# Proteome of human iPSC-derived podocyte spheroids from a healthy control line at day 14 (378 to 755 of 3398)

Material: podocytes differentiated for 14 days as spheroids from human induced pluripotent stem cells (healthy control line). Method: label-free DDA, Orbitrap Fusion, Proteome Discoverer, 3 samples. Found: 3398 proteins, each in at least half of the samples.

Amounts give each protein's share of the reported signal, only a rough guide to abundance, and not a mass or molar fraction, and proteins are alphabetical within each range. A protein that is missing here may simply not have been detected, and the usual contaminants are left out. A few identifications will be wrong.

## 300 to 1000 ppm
- AARS1
- ACAA2
- ACO2
- ACTR3
- AK2
- ALDH9A1
- AMOT
- ANK3
- ANXA1
- ANXA11
- APMAP
- APOE
- ARHGDIA
- ARPC2
- ATP5F1C
- ATP5F1D
- BANF1
- BCLAF1
- BSG
- C1QBP
- CBX3
- CBX5
- CDK1
- CKB
- CNDP2
- CNN3
- COL6A1
- COL6A3
- COPB1
- COPB2
- COPS7B
- COTL1
- COX5A
- CPNE3
- CS
- CTSC
- CYB5R3
- CYCS
- DCTN2
- DCX
- DEK
- DLD
- DPYSL3
- ECHS1
- EIF3B
- EIF3E
- EIF3F
- EIF3L
- EPRS1
- ERP29
- ETFB
- FARSB
- FDPS
- FEN1
- FH
- FKBP3
- FKBP4
- G3BP1
- G6PD
- GARS1
- GART
- GLO1
- GMPS
- GPI
- HACD3
- HDGF
- HINT1
- HNRNPF
- HSD17B4
- IARS1
- IMPDH2
- KARS1
- LARS1
- LDHA
- LONP1
- MAPRE1
- MDH1
- MFGE8
- MSH2
- MYL12B
- NAP1L4
- NUDT21
- NUP93
- NUTF2
- P4HA1
- PCYOX1
- PDCD4
- PDHB
- PFAS
- PFKM
- PFN2
- PGRMC1
- PLIN2
- POGLUT2
- PSMA3
- PSMA4
- PSMA5
- PSMA6
- PSMB5
- PSMC2
- PSMC3
- PSMC5
- PSMD1
- PSMD13
- PSME1
- PSPC1
- PUF60
- RANBP1
- RARS1
- RBBP4
- RBM14
- RBM39
- RPA1
- RPL10
- RPL11
- RPL34
- RPL35
- RPL38
- RPL8
- RPS12
- RPS24
- RRBP1
- RRM1
- RTN4
- SAE1
- SF3A1
- SH3BGRL
- SLC25A5
- SMC1A
- SNCG
- SNU13
- SOD1
- SON
- SRP9
- SRSF10
- SRSF6
- SUB1
- TARDBP
- TOP1
- TOP2B
- TP53BP1
- TPM3
- TRAP1
- TUBA1B
- TUBB4B
- TXNL1
- U2AF1
- U2AF2
- UGGT1
- UQCRC2
- USP14
- USP5
- VPS35
- YARS1

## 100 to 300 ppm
- ABCE1
- ACADM
- ACAT1
- ACP1
- ACTL6A
- ACTN1
- ACTR2
- ADAR
- ADD1
- AHCYL1
- AIFM1
- AIMP1
- AK3
- AKR1A1
- ALDH18A1
- ALDH6A1
- ANP32B
- ANP32E
- AP2B1
- APEX1
- API5
- ARCN1
- ARF3
- ARPC3
- ATP2B4
- ATP5ME
- ATP5PB
- ATP5PD
- ATP6V1A
- ATP6V1B2
- BAX
- BCAP31
- BUB3
- BZW1
- CAP1
- CAPN1
- CAPZA1
- CBSL
- CBX1
- CHCHD3
- CIRBP
- CLIC4
- CNPY2
- COL1A2
- COPG2
- COPS4
- COX4I1
- COX5B
- COX6C
- CPNE1
- CPSF6
- CPVL
- CRKL
- CSNK2A1
- CTPS1
- CYB5B
- DBI
- DCTN1
- DDX19A
- DDX23
- DDX46
- DDX6
- DLAT
- DLST
- DNAJA1
- DNAJC8
- DNM1L
- DPYSL5
- DSTN
- ECH1
- EEF1B2
- EIF1AX
- EIF2S1
- EIF3C
- EIF3I
- EIF4A2
- EIF4B
- EIF4G1
- EIF4G2
- ELOB
- EPB41L2
- ERLIN2
- ESD
- EWSR1
- EZR
- FABP5
- FARSA
- FLOT1
- FUBP3
- GAA
- GCN1
- GFPT1
- GGH
- GPD2
- GSN
- GSTO1
- H2AC4
- HADH
- HCFC1
- HDLBP
- HK1
- HMGA1
- HMGB3
- HNRNPH2
- HNRNPUL1
- HSPB1
- HSPH1
- HUWE1
- IARS2
- JUP
- KDM1A
- KIF5B
- KPNA2
- LAMB1
- LAP3
- LBR
- LIN28A
- LRP1
- LRRC47
- LRRC59
- LSS
- MAGOHB
- MAP4
- MARCKS
- MARCKSL1
- MAT2A
- MLEC
- MSH6
- MT-CO2
- MTR
- NACA
- NDUFS1
- NME1
- NNT
- NOP58
- NQO1
- NUCB1
- OGDH
- PABPC4
- PAFAH1B2
- PCOLCE
- PDCD6IP
- PDHA1
- PGLS
- PGRMC2
- PLIN3
- PLOD1
- POLR2B
- PPP2CA
- PPP2R2A
- PREP
- PRKAR1A
- PSMA2
- PSMB2
- PSMB6
- PSMC4
- PSMD12
- PSMD3
- PSMD4
- PSMD6
- PSMD7
- RAD23B
- RANGAP1
- RBBP7
- RBM3
- RBM8A
- RCC1
- RCN2
- RECQL
- RO60
- RPL18A
- RPL30
- RPLP1
- RTRAF
- S100A11
- SAMM50
- SARNP
- SARS1
- SCRN1
- SEC23A
- SEC31A
- SEPTIN11
- SERPINB6
- SF3A3
- SFXN1
- SKP1
- SLC25A24
- SLC3A2
- SMARCA4
- SMARCA5
- SMARCC1
- SMU1
- SNRPA1
- SNRPD1
- SNRPD3
- SRRM2
- SSR1
- SSR4
- STOML2
- STRAP
- STT3A
- TARS1
- TCERG1
- TFAM
- TMED10
- TMED9
- TNPO1
- TOMM40
- TPP1
- TPT1
- TUBB6
- TXN
- TXNRD1
- UBA2
- UBE2I
- UBTF
- UPF1
- USP7
- VARS1
- WARS1
- YBX1
- YWHAG
- YWHAH
- ZNF326